## Transmembrane protein 138 (Tmem138) in Mus musculus [Q9D6G5]

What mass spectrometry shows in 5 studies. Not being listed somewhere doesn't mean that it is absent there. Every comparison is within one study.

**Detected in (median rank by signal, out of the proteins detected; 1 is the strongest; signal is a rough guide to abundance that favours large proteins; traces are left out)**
- retina	no. 4700 of 7300 (1 study)

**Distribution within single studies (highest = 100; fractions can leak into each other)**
- fractions of neural stem cells: nucleus 100, whole 32
- fractions of 4T1 cells: motile vesicles 100, blebbisomes 57, large extracellular vesicles 47, 2800 g pellet 47, down to small extracellular vesicles 29

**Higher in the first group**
- cold (5 °C) vs thermoneutral (30 °C), 3 weeks [subcutaneous white adipose tissue of male C57BL/6J mice]: 2.9× (n=5)

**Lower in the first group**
- CD3/CD28 activation for 48 h vs non-stimulated, empty vector [primary CD4+ T cells from mice transduced with an empty vector]: 1.6× (n=4)

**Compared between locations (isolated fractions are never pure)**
- MoVes vs small EVs [extracellular vesicles from mouse 4T1 breast cancer cells]: 3.8× higher (n=3)
- MoVes vs large EVs [extracellular vesicles from mouse 4T1 breast cancer cells]: 1.8× higher (n=3)
- nucleus vs whole cell input [mouse neural stem cells]: 3.1× higher (n=4)
- nucleus vs cytosol [mouse neural stem cells]: quantified only in nucleus (n=4)